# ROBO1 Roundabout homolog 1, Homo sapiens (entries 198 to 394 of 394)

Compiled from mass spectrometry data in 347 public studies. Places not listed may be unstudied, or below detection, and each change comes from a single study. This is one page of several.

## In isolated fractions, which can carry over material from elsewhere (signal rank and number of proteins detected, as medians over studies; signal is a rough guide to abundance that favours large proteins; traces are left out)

* iPSC-derived cardiomyocytes, culture medium; #260 of 1500 (1 study)
* A549 cells, early endosomes (Homo sapiens with Influenza A virus); #580 of 7400 (1 study)
* iPSC-derived astrocytes, extracellular vesicles; #460 of 3600 (1 study)
* SW480 cells, culture medium; #550 of 5100 (1 study)
* MCF-7 cells, extracellular vesicles; #340 of 2000 (1 study)
* myeloma cell lines, cell surface; #230 of 850 (1 study)
* cerebrospinal fluid, bead-enriched fraction; #320 of 1500 (1 study)
* MDA-MB-231 cells, culture medium; #470 of 3000 (1 study)
* COLO 205 cells, culture medium; #450 of 2200 (1 study)
* iPSC-derived astrocytes, extracellular vesicles (Homo sapiens with JC polyomavirus); #580 of 3600 (1 study)
* fibroblasts, culture medium; #370 of 1300 (1 study)
* ARH-77 cells, cell surface; #540 of 2500 (1 study)
* A549 cells, late endosomes (Homo sapiens with Influenza A virus); #920 of 7200 (1 study)
* keratinocytes, culture medium; #450 of 1600 (1 study)
* AMO-1 cells, cell surface; #660 of 3400 (1 study)
* plasma cells, cell surface; #680 of 3500 (1 study)
* colorectal cancer organoids, culture medium; #820 of 3700 (1 study)
* HEK293T cells, lysosomes; #780 of 2700 (1 study)
* Huh7 cells, cytoplasm; #1400 of 5700 (1 study)
* HEK293T cells, microsomes; #1600 of 5600 (1 study)

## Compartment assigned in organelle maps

* plasma membrane; U2OS cells, Flp-In 293 cells, HEK293 cells, A549 cells
* cytoplasm (UniProt gives cell membrane and cell projection); MRC-5 cells, fibroblasts

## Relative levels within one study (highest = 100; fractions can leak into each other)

* soft tissue cancer cell lines 100, bone cancer cell lines 82, central nervous system cancer cell lines 69, autonomic ganglia cancer cell lines 69, down to biliary tract cancer cell lines 13
* MCF7 cells 100, BT-549 cells 97, HCC1569 cells 81, HCC70 cells 54, down to HCC1937 cells 25
* SUM149PT cells 100, MDA-MB-157 cells 77, T47D cells 69, CAL-51 cells 60, down to HCC38 cells 21
* BT-549 cells 100, MDA-MB-468 cells 42, HCC1599 cells 41, SUM185PE cells 41, down to MDA-MB-231 cells 27
* induced pluripotent stem cells 100, RKO cells 29, HT-29 cells 16
* SEM cells cell surface 100, RS4;11 cells cell surface 26, EBV B lymphoblastoid cells cell surface 24, SUP-B15 cells cell surface 1, down to BV-173 cells cell surface 1
* RCH-ACV cells 100, MHH-CALL-3 cells 67, SUP-B15 cells 36, 697 cells 36, down to PEER cells 15
* COR-L24 cells 100
* U2OS cells 100, RPE1 cells 79, HEK293T cells 59, HCT116 cells 7
* colorectal cancer cell lines culture medium 100, cancer-associated fibroblasts culture medium 99, lung cancer cell lines culture medium 69, pancreatic cancer cell lines culture medium 56
* Huh-6 cells 100, PLC/PRF/5 cells 84, HuH-1 cells 73, HepG2 cells 67, down to PH5CH-LTm cells 15
* NCI-H23 cells culture medium 100, NCI-H1975 cells culture medium 23, NCI-H1437 cells culture medium 20
* GIN28 cells membranes 100, GIN31 cells membranes 51, GIN8 cells membranes 51, astrocytes membranes 4
* MOLM-16 cells 100, K562 cells 38, NOMO-1 cells 30
* fractions of HEK293T cells: REEP5-positive ER membrane vesicles 100, microsomes 66, whole 32
* fractions of MDA-MB-231 cells: large extracellular vesicles 100, blebbisomes 83, small extracellular vesicles 49

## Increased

* vemurafenib (24 h) vs untreated, in human A375 melanoma cells: 1.6× (n=3)
* BRAF-inhibitor-resistant A375R vs parental A375, both DMSO-treated, in BRAF-inhibitor-resistant human A375R melanoma cells selected with PLX4032 vs human A375 melanoma cells: 1.5× (n=4)
* myelomeningocele vs healthy fetuses, in amniotic fluid supernatant from human fetal pregnancies: 1.6× (n=18)
* 3D culture vs 2D culture, in human C3A hepatocellular carcinoma cells: 1.5× (n=3)
* day 70 vs day 0 of differentiation, in human cerebral organoids derived from stem cells: 1.6× (n=4)
* day 120 vs day 0 of differentiation, in human cerebral organoids derived from stem cells: 1.6× (n=4)
* doxycycline-induced EWSR1-FLI1 knockdown vs untreated, in human CHLA-10 Ewing sarcoma cells with doxycycline-inducible EWSR1-FLI1 shRNA: 1.5× (n=3)
* 14 days of differentiation (PBS) vs undifferentiated, in human neural stem cells differentiated in culture for 14 days vs human neural stem cells in culture: 3× (n=3)
* 5 µM FRB44 vs untreated, in patient-derived GNS166 glioma stem cells cultured as adherent neural stem cell cultures: 1.6× (n=4)
* 5 µM FRB56 vs untreated, in patient-derived GNS166 glioma stem cells cultured as adherent neural stem cell cultures: 1.8× (n=4)
* V8 protease (24 h) vs vehicle control, in culture medium of human HaCaT keratinocytes: 4.3× (n=5)
* AAV5 triple transfection (72 h) vs mock transfection, in human FreeStyle 293-F (HEK293) suspension cells: 3.3× (n=3)
* AOX expression in COX6B1 knockout vs COX6B1 knockout, in human HEK293 cells: 2× (n=3)
* ATPAF1, ATPAF2 and FMC1 triple knockout vs wild type, in mitoplasts from human HEK293 cells: 1.6× (n=2)
* cPDS vs untreated, in human HEK293T cells: 3.4× (n=5)
* MG132 vs DMSO in complete medium, in human HEK293T cells: 1.9× (n=4)
* LYSET knockout vs wild type, in lysosomes purified from human HEK293T cells: 3.7× (n=3)
* Ngn2-induced neurons (18 days) vs hiPSCs, in human hiPSC-derived Ngn2-induced neurons vs human hiPSCs: 6.7× (n=2)
* day 10 vs day 0 of neuronal differentiation, in H9 human embryonic stem cells differentiating into induced neurons by NGN2 induction: 1.5× (n=2)
* day 12 vs day 0 of neuronal differentiation, in H9 human embryonic stem cells differentiating into induced neurons by NGN2 induction: 1.4× (n=2)
* 9 days of differentiation vs undifferentiated iPSCs, in human iPSC-derived NGN2-induced glial-free excitatory neurons (igNeurons) differentiated from iPSCs: 5.3× (n=3)
* day 15 vs day 9 of differentiation, in human iPSC-derived NGN2-induced glial-free excitatory neurons (igNeurons) differentiated from iPSCs: 1.7× (n=3)
* day 40 neurons vs undifferentiated iPSCs, in human iPSC-derived NGN2-induced glial-free excitatory neurons (igNeurons) differentiated from iPSCs: 8× (n=3)
* day 7 of neuronal induction vs undifferentiated iPSCs, in human iPSC-derived cells carrying doxycycline-inducible NGN2, cultured feeder-free: 2.6× (n=3)
* day 14 of neuronal induction vs undifferentiated iPSCs, in human iPSC-derived cells carrying doxycycline-inducible NGN2, cultured feeder-free: 3.9× (n=3)
* day 60 vs day 5 of maturation, cTnC D65A mutant, in human iPSC-derived cardiomyocytes: 2.9× (n=3)
* LPS (24 h) vs unstimulated, in human iPSC-derived macrophages (KOLF2 line) differentiated in culture: 1.9× (n=3)
* day 3 of neuronal differentiation vs undifferentiated iPSCs, in human KOLF2.1J iPSCs differentiated into neurons in culture: 2.5× (n=5)
* day 7 of neuronal differentiation vs undifferentiated iPSCs, in human KOLF2.1J iPSCs differentiated into neurons in culture: 2.1× (n=5)
* day 10 of neuronal differentiation vs undifferentiated iPSCs, in human KOLF2.1J iPSCs differentiated into neurons in culture: 2.4× (n=5)
* day 14 of neuronal differentiation vs undifferentiated iPSCs, in human KOLF2.1J iPSCs differentiated into neurons in culture: 3× (n=5); this study has 2 more such comparisons
* day 3 vs day 0 of doxycycline-induced NGN3 differentiation, in human NGN3-inducible iPSC-derived neurons (NGN3m line) differentiated in culture: 3.2× (n=3)
* day 5 vs day 0 of doxycycline-induced NGN3 differentiation, in human NGN3-inducible iPSC-derived neurons (NGN3m line) differentiated in culture: 3.7× (n=3)
* chronic BRAF-inhibitor resistant vs parental, both DMSO-treated, in human K029A melanoma cells: 1.6× (n=3)
* 50 µM forskolin (24 h) vs ethanol solvent control, in human KGN granulosa tumor cells: 8.5× (n=3)
* hepatocellular carcinoma tumor vs adjacent non-tumor tissue, in liver tissue from patients with hepatocellular carcinoma: 3.2× (n=124)
* tamoxifen-resistant (TAMR) cells with 4-hydroxytamoxifen vs parental cells in normal medium, in human MCF7 breast cancer cells: 1.5× (n=3)
* RMC-7977 (168 h) vs DMSO, in human PANC-1 pancreatic cancer cells: 1.8× (n=3)
* ZNF217 knockout vs wild type, in human RC-K8 lymphoma cell clones: 1.4× (n=4)
* day 3 vs day 0 of neuronal induction, 2D culture, in human ReNcell neural stem cells differentiated into neurons: 1.5× (n=2)
* differentiation for 10 days vs undifferentiated, wild type, in human SH-SY5Y neuroblastoma cells: 2× (n=3)
* 1 day vs 0 min of differentiation, in human pluripotent stem cells differentiating into cerebral organoids: 1.4× (n=4)
* 4 days vs 0 min of differentiation, in human pluripotent stem cells differentiating into cerebral organoids: 1.5× (n=4)
* day 90 vs day 60, in intact dorsal forebrain-enriched telencephalic organoids grown from human H9 embryonic stem cells: 1.3× (n=3)
* Sertoli cell only syndrome vs obstructive azoospermia with normal spermatogenesis, in formalin-fixed paraffin-embedded testis biopsies from men with azoospermia: 1.7× (n=9)
* 2% DMSO vs N2B27 medium without DMSO, in human naive pluripotent stem cells differentiated in 2D culture toward trophectoderm: 1.8×

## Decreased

* CR-1-31-B (10 nM, 36 h) vs DMSO, in human A375 melanoma cells: 2.9× (n=4)
* CR-1-31-B (10 nM, 36 h) vs DMSO, in BRAF-inhibitor-resistant human A375R melanoma cells selected with PLX4032: 3.3× (n=4)
* PR8 virus with NS1 F103/M106 infection vs mock, in human A549 cells: 1.9× (n=6)
* SARS-CoV-2 infection (24 h) vs uninfected, in human A549-ACE2 cells: 1.4× (n=2)
* osteogenic induction for 14 days vs growth medium (day 0), mock control cells, in human ASC/TERT1 adipose-derived mesenchymal stem cells carrying an empty vector: 1.9× (n=3)
* COVID-19 patients vs healthy controls, in high-abundance-protein-depleted serum from adult humans: 1.3× (n=7)
* leader vs follower subpopulation, in conditioned medium of human H1299 leader subpopulation cells vs conditioned medium of human H1299 follower subpopulation cells: 3.5× (n=4)
* COX6B1 knockout vs wild type, in human HEK293 cells: 3.1× (n=3)
* SDHA knockout vs control, in human HEK293 cells: 1.9× (n=3)
* DMAC1 knockout vs wild type, in human HEK293T cells: 2.1× (n=3)
* NDUFB3 knockout vs wild type, in human HEK293T cells: 1.5× (n=3)
* NDUFB10 knockout vs wild type, in human HEK293T cells: 1.7× (n=3)
* TIMMDC1 knockout vs wild type, in human HEK293T cells: 1.7× (n=3)
* HCMV infection (72 h) vs mock, in wild-type cells, in human HFF-1 foreskin fibroblasts: 2.2× (n=4)
* HCMV infection (72 h) vs mock, in ZAP knockout cells, in human HFF-1 foreskin fibroblasts: quantified only in KO mock 72h (n=4)
* vaccinia virus 8 h vs 18 h mock, in human HFFF-TERT fibroblasts: 1.3× (n=3)
* vaccinia virus 12 h vs 18 h mock, in human HFFF-TERT fibroblasts: 1.3× (n=3)
* vaccinia virus 18 h vs 18 h mock, in human HFFF-TERT fibroblasts: 1.4× (n=3)
* vaccinia virus infection (18 h) vs mock, in human HFFF-TERT fibroblasts, cell-surface glycoprotein enrichment: 1.5× (n=2)
* HCMV lacking UL148 and UL148D vs wild-type HCMV, in cell surface of human HF-TERT fibroblasts infected with HCMV for 72 h: 1.9× (n=2)
* MERS-CoV infection (24 h) vs mock, in human Huh7 hepatoma cells: 2.2× (n=3)
* induced hepatocytes vs iPSCs, both control, in induced hepatocytes differentiated from human iPSCs in culture vs human induced pluripotent stem cells: 1.8× (n=5)
* iPSC 201B7 vs parental dermal fibroblasts, in human induced pluripotent stem cells 201B7 vs human dermal fibroblasts HDF1388 in culture: 1.7× (n=3)
* iPSC-derived endothelial cells (day 21) vs undifferentiated iPSCs, in human iPSC-derived endothelial cells vs human induced pluripotent stem cells: 2× (n=3)
* H1N1 (MOI 5, 5 days) vs mock infection, in human iPSC-derived (KOLF2.1J) neurons differentiated for 21 days: 1.6× (n=3)
* HSV-1 (MOI 0.1, 5 days) vs mock infection, in human iPSC-derived (KOLF2.1J) neurons differentiated for 21 days: 1.8× (n=3)
* HSV-1 (MOI 1, 5 days) vs mock infection, in human iPSC-derived (KOLF2.1J) neurons differentiated for 21 days: 1.9× (n=3)
* day 13 of differentiation vs day 0 iPSCs, in human Ff-I01 iPSCs differentiated into hepatocyte-like cells in 2D culture: 1.7× (n=3)
* day 17 of differentiation vs day 0 iPSCs, in human Ff-I01 iPSCs differentiated into hepatocyte-like cells in 2D culture: 2.1× (n=2)
* day 21 of differentiation vs day 0 iPSCs, in human Ff-I01 iPSCs differentiated into hepatocyte-like cells in 2D culture: 1.9× (n=3)
* erdafitinib-resistant vs parental, in human JMSU1 bladder cancer cells: 1.6× (n=3)
* pitavastatin plus GGPP vs pitavastatin alone, in BRAF-inhibitor resistant cells, in human K029A melanoma cells: 1.4× (n=3)
* lymphocyte-rich hepatocellular carcinoma vs adjacent normal tissue, in formalin-fixed paraffin-embedded liver tissue from patients with hepatocellular carcinoma: 1.7× (n=13)
* compound T (48 h) vs DMSO, in human LNCaP cells: 4.9× (n=3)
* IFN-γ (48 h) vs no IFN-γ, both with negative control siRNA, in human NCI-H1944 lung adenocarcinoma cells: 1.3× (n=3)
* day 59 duct-like organoids vs day 13 pancreatic progenitors, in pancreatic cells differentiated in vitro from human embryonic stem cell line HUES8: 1.9× (n=3)
* crenolanib vs PDGFB, in conditioned medium of human pancreatic stellate cells: 2.7× (n=3)
* compound T (48 h) vs DMSO, in human PC3 cells: 3.3× (n=3)
* day 18 vs day 0 of neuronal induction, 3D culture, in human ReNcell neural stem cells differentiated into neurons: 1.7× (n=2)
* 12 h after enzymatic dissociation vs undissociated monolayer, in human induced pluripotent stem cell-derived retinal pigment epithelium monolayers: 1.7× (n=3)
* 48 h after enzymatic dissociation vs undissociated monolayer, in human induced pluripotent stem cell-derived retinal pigment epithelium monolayers: 1.5× (n=3)
* CTCF degradation by IAA (12 h) vs untreated, in human SEM B-cell acute lymphoblastic leukemia cells carrying an auxin-inducible degron on CTCF: 1.4× (n=3)
* CTCF degradation by IAA (24 h) vs untreated, in human SEM B-cell acute lymphoblastic leukemia cells carrying an auxin-inducible degron on CTCF: 1.8× (n=3)
* CTCF degradation by IAA (48 h) vs untreated, in human SEM B-cell acute lymphoblastic leukemia cells carrying an auxin-inducible degron on CTCF: 2× (n=3)
* 10 µM TBBPA vs DMSO (8 days), in in vitro differentiated human SGBS adipocytes: 2× (n=4)
* SW620 vs SW480 cells, in human SW620 colorectal adenocarcinoma cells vs human SW480 colorectal adenocarcinoma cells: 1.3× (n=3)
* temozolomide for 21 days vs untreated, in human U251 glioblastoma cells under continuous temozolomide treatment: 1.9× (n=5)
* CPSF6 knockdown vs non-silencing control, both at 37 °C, in human U-2 OS osteosarcoma cells: 1.7× (n=4)
* 32 °C vs 37 °C in non-silencing control cells, in human U-2 OS osteosarcoma cells: 1.5× (n=4)

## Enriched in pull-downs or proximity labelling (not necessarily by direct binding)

* wild-type KRAS PhastID pull-down vs no-bait control, in PhastID proximity-labeling streptavidin pull-downs from human A549 cells: 660× (n=3)
* KRAS G12C PhastID pull-down vs no-bait control, in PhastID proximity-labeling streptavidin pull-downs from human A549 cells: 800× (n=3)
* KRAS G12D PhastID pull-down vs no-bait control, in PhastID proximity-labeling streptavidin pull-downs from human A549 cells: 620× (n=3)
* KRAS G12V PhastID pull-down vs no-bait control, in PhastID proximity-labeling streptavidin pull-downs from human A549 cells: 230× (n=3)
* CD9-TurboID vs cytosolic TurboID, 30 min biotin, in streptavidin pull-downs of biotinylated proteins from CD9-knockout human A549 lung epithelial cells: quantified only in CD9 uninfected 30 min (n=3)
* CD9-TurboID vs cytosolic TurboID, 60 min biotin, in streptavidin pull-downs of biotinylated proteins from CD9-knockout human A549 lung epithelial cells: quantified only in CD9 uninfected 60 min (n=3)
* anti-PD-L1 proximity biotinylation pull-down vs IgG1 isotype control, in streptavidin pull-downs of surface proximity-biotinylated proteins from human BLM melanoma cells: 3.2× (n=3)
* biotin vs no biotin in MyrPalm-BirA* cells, in streptavidin pull-downs from human cells expressing MyrPalm-BirA*: quantified only in MyrPalm plus biotin (n=4)
* MyrPalm-BirA* with biotin vs non-targeted BirA*, in streptavidin pull-downs from human cells expressing MyrPalm-BirA* vs streptavidin pull-downs from human cells expressing BirA*: quantified only in MyrPalm plus biotin (n=3)
* biotin vs no biotin in MyrPalm-BirA* cells, in streptavidin pull-downs from sucrose-gradient fractions of human cells expressing MyrPalm-BirA*: quantified only in MyrPalm plus biotin (n=3)
* MyrPalm-BirA* with biotin vs non-targeted BirA*, in streptavidin pull-downs from sucrose-gradient fractions of human cells expressing MyrPalm-BirA* vs streptavidin pull-downs from sucrose-gradient fractions of human cells expressing BirA*: quantified only in MyrPalm plus biotin (n=2)
* furan-biotin BF with NBS oxidation vs DMSO only, in avidin pull-downs from cultured human epithelial cells surface-labelled on ice: quantified only in BF + NBS (n=3)
* furan-biotin BF6 with NBS oxidation vs DMSO only, in avidin pull-downs from cultured human epithelial cells surface-labelled on ice: quantified only in BF6 + NBS (n=3)
* Kir2.1 wild-type BioID vs transmembrane control BioID, in BirA*-FLAG bait BioID streptavidin pull-downs from human Flp-In T-REx 293 cells: quantified only in Kir2.1 WT (n=3)
* EPHB6-BirA*-FLAG pull-down vs YFP-BirA*-FLAG control, in streptavidin pull-downs from human Flp-In T-REx HEK293 cells expressing BirA* fusion proteins, treated with tetracycline and biotin: 23× (n=3)
* TurboID-CFTR WT pull-down vs non-transfected cells, in streptavidin pull-downs of biotinylated proteins from human HEK293 cells: quantified only in TurboID-CFTR WT (n=4)
* LYN-miniTurbo pull-down vs GFP-miniTurbo, both DMSO, in streptavidin pull-downs of miniTurbo proximity labelling in human Flp-In T-REx 293 cells: 3.7× (n=3)
* APEX2-SEC13 vs APEX2 alone, in TECPR2 mutant cells, in human 293T cells expressing APEX2 alone or APEX2-tagged ER exit site components: quantified only in MUT SEC13 (n=4)
* biotinylated glycoproteins vs non-biotinylated background, parental cells, in cell surface of human 293T cells: 620× (n=4)
* biotinylated glycoproteins vs non-biotinylated background, TECPR2 mutant cells, in cell surface of human 293T cells: 610× (n=4)
* miniTurbo-CSNK1G1 (30 min biotin) vs miniTurbo-V5 alone (60 min biotin), in streptavidin pull-downs from human HEK293T cells: quantified only in CK1γ1 bait (n=3)
* miniTurbo-CSNK1G2 (30 min biotin) vs miniTurbo-V5 alone (60 min biotin), in streptavidin pull-downs from human HEK293T cells: quantified only in CK1γ2 bait (n=3)
* miniTurbo-CSNK1G3 (30 min biotin) vs miniTurbo-V5 alone (60 min biotin), in streptavidin pull-downs from human HEK293T cells: quantified only in CK1γ3 bait (n=3)
* PLD3-FLAG pull-down vs untagged PLD3 control, in anti-FLAG pull-downs from human HEK293T cells co-expressing PLD3 and FICD: quantified only in PLD3-FLAG bait (n=3)
* EPHA2-BirA*-FLAG BioID vs YFP-BirA*-FLAG control, in streptavidin pull-downs from human HEK293 T-REx cells expressing BirA*-FLAG fusions, induced with tetracycline and treated with biotin: 7.4× (n=3)
* PRICKLE2 miniTurboID vs miniTurboID alone, in streptavidin pull-downs of biotinylated proteins from human HEK293 T-REx cells expressing miniTurboID-V5: 4.2× (n=5)
* PRICKLE3 miniTurboID vs miniTurboID alone, in streptavidin pull-downs of biotinylated proteins from human HEK293 T-REx cells expressing miniTurboID-V5: 3.2× (n=5)
* AXL-BirA-HA pull-down vs BirA-HA alone, both not stimulated, in BioID streptavidin pull-downs from human LN229 glioblastoma cells: quantified only in AXL bait (n=3)
* AXL-BirA-HA pull-down vs BirA-HA alone, both stimulated with GAS6, in BioID streptavidin pull-downs from human LN229 glioblastoma cells: quantified only in AXL bait GAS6 (n=3)
* TYK2-TurboID vs TurboID-GFP-NES, no IFN-α2, in streptavidin pull-downs of biotinylated proteins from human MRC-5/hTERT lung fibroblasts expressing TurboID fusions: 24× (n=3)
* TYK2-TurboID vs TurboID-GFP-NES, both with IFN-α2 for 120 min, in streptavidin pull-downs of biotinylated proteins from human MRC-5/hTERT lung fibroblasts expressing TurboID fusions: quantified only in TYK2 120 min (n=3)
* endocytosed biotinylated capture vs control capture, hypoxia, in streptavidin pull-downs from patient-derived glioblastoma culture U3047MG: 13× (n=3)
* surface-biotinylated capture vs control capture, normoxia, in streptavidin pull-downs from human U87MG glioma cells: quantified only in Surface normoxia (n=3)
* surface-biotinylated capture vs control capture, hypoxia, in streptavidin pull-downs from human U87MG glioma cells: quantified only in Surface hypoxia (n=3)
* endocytosed biotinylated capture vs control capture, normoxia, in streptavidin pull-downs from human U87MG glioma cells: quantified only in Endocytosed normoxia (n=3)
* endocytosed biotinylated capture vs control capture, hypoxia, in streptavidin pull-downs from human U87MG glioma cells: quantified only in Endocytosed hypoxia (n=3)

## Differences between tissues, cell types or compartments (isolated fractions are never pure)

* heparin cation exchange peak vs protein extract, in guanidine-HCl extracts of thoracic aortic aneurysm tissue from patients: quantified only in CEX heparin peak (n=4)
* microsomes vs cell lysate, in human HEK293T cells expressing cleavable epitope-tagged REEP5: 1.9× higher (n=3)
* microsomes vs cell lysate, in human HEK293T cells expressing cleavable epitope-tagged SEC61b: 1.4× higher (n=3)
* HT-29 cells vs iPSCs, in Homo sapiens: 6× lower (n=3)
* neurites vs somata, wild-type ZNF804A, in Homo sapiens iPSC-derived cortical neurons: 2.1× higher (n=5)
* nucleus vs cytosol, in human neural stem cells: 2× lower (n=4)
* RKO cells vs iPSCs, in Homo sapiens: 3.5× lower (n=3)
* small extracellular vesicles vs cell lysate, in human SW480 colorectal cancer cells: quantified only in SW480 sEV (n=3)
* large extracellular vesicles vs cell lysate, in human SW480 colorectal cancer cells: quantified only in SW480 lEV (n=3)
* small extracellular vesicles vs cell lysate, in human SW620 colorectal cancer cells: quantified only in SW620 sEV (n=3)
* large extracellular vesicles vs cell lysate, in human SW620 colorectal cancer cells: quantified only in SW620 lEV (n=3)

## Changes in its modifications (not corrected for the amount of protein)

* S1055 phosphorylation (Q9Y6N7): MRTX1257 (72 h) vs DMSO, in human NCI-H358 lung cancer cells: 1.8× higher (n=4)
* S1055 phosphorylation (Q9Y6N7): 10% serum (10 min) vs untreated, in human HaCaT cells: 2.6× lower (n=4)
* S1055 phosphorylation (Q9Y6N7): 14H SGK inhibitor vs DMSO, both with IGF1, in human HEK293 cells: 2.5× lower (n=3)
* S1055 phosphorylation (Q9Y6N7): ZNF217 knockout vs wild type, in human RC-K8 lymphoma cell clones: 4.3× higher (n=4)
* S1055 phosphorylation (Q9Y6N7): 1 day vs 0 min of differentiation, in human pluripotent stem cells differentiating into cerebral organoids: 1.4× higher (n=4)
* S1055 phosphorylation (Q9Y6N7): 4 days vs 0 min of differentiation, in human pluripotent stem cells differentiating into cerebral organoids: 1.3× higher (n=4)
* S1435 phosphorylation (Q9Y6N7): additional 10% serum (10 min) vs untreated, in human SU-DHL-4 cells: 13× higher (n=4)
* S1492 phosphorylation (Q9Y6N7): vvDD-IL2 vaccinia virus infection vs mock, in human PANC-1 pancreatic carcinoma cells: 1.7× higher (n=4)
* S1492 phosphorylation (Q9Y6N7): 1 day vs 0 min of differentiation, in human pluripotent stem cells differentiating into cerebral organoids: 1.4× higher (n=4)
* S1606 phosphorylation (Q9Y6N7): DYRK1B-SFB overexpression (doxycycline, 36 h) vs DYRK1B control line, in human RPE1 epithelial cells: 1.3× lower (n=2)
* S930 phosphorylation (Q9Y6N7): HBSS starvation (1 h) vs fed DMEM, in human A549 cells: 8.1× higher (n=6)
* S940 phosphorylation (Q9Y6N7): 4 days vs 0 min of differentiation, in human pluripotent stem cells differentiating into cerebral organoids: 1.8× higher (n=4)
* T1240 phosphorylation (Q9Y6N7): DYRK1B-SFB overexpression (doxycycline, 36 h) vs DYRK1B control line, in human RPE1 epithelial cells: 1.4× higher (n=2)
* T1240 phosphorylation (Q9Y6N7): differentiated adipocytes (solvent) vs preadipocytes, in differentiated human SGBS adipocytes at day 12 vs human SGBS preadipocytes: 7.6× higher (n=4)
* T942 phosphorylation (Q9Y6N7): 10% serum (10 min) vs untreated, in human HaCaT cells: 27× higher (n=4)
* Y1038 phosphorylation (Q9Y6N7): PTPRK knockout vs wild type, in human MCF10A cells, confluent, 24 h after medium change: 1.5× lower (n=3)
* Y1038 phosphorylation (Q9Y6N7): brigatinib (2.5 µM, 24 h) vs untreated, in human OVCAR-8 ovarian cancer cells: 2× higher (n=3)